**Os02g0639900, Thioredoxin M1, chloroplastic in Oryza sativa [Q6H7E4]**

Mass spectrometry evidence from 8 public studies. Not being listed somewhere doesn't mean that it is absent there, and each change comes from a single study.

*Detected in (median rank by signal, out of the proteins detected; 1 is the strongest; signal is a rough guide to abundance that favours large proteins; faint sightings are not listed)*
seedling  no. 760 of 4200 (1 study)
leaf  no. 820 of 2900 (5 studies, 470 to 3700)
shoot (Oryza sativa with Rhizoctonia solani)  no. 1100 of 4300 (1 study)
leaf (Oryza sativa with Magnaporthe oryzae)  no. 880 of 2300 (1 study)
shoot  no. 1300 of 4300 (1 study)
cultured cells  no. 870 of 1900 (1 study)